== CALD1 (Caldesmon 1) in Equus caballus ==

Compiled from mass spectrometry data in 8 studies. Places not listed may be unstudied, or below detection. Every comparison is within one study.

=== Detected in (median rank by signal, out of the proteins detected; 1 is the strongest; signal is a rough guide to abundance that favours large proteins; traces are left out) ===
- myofibroblasts; #15 of 3200 (1 study)
- deep digital flexor tendon; #210 of 3900 (1 study)
- superficial digital flexor tendon; #230 of 4600 (1 study)
- common digital extensor tendon; #230 of 3800 (1 study)
- dental pulp; #130 of 880 (1 study)
- right ventricle; #630 of 4600 (1 study)
- left atrium; #760 of 3100 (3 studies, 630 to 1400)
- right atrium; #1000 of 3900 (2 studies, 560 to 1400)
- left ventricle; #1100 of 3600 (2 studies, 650 to 1500)
- endometrium; #1200 of 2000 (1 study)

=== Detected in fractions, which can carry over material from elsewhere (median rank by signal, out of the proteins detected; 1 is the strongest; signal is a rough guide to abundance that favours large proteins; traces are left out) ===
- superficial digital flexor tendon, interfascicular matrix; #66 of 370 (1 study)
- myofibroblasts, culture medium; #180 of 610 (1 study)